**VC_2413, Acetyltransferase component of pyruvate dehydrogenase complex, Vibrio cholerae**

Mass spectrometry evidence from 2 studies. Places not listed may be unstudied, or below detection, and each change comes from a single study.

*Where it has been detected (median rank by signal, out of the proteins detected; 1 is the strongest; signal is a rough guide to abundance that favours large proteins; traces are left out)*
cultured cells  #69 of 2200 (1 study)

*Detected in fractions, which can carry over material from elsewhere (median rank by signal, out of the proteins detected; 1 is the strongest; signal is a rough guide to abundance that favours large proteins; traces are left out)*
cultured cells, membranes  #24 of 1700 (1 study)

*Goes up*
luxO and hapR double knockout vs luxO knockout, in Vibrio cholerae cells: 1.3-fold (n=4)

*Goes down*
rpoN knockout vs wild type, in Vibrio cholerae cells: 1.7-fold (n=4)
luxO knockout vs wild type, in Vibrio cholerae cells: 1.5-fold (n=4)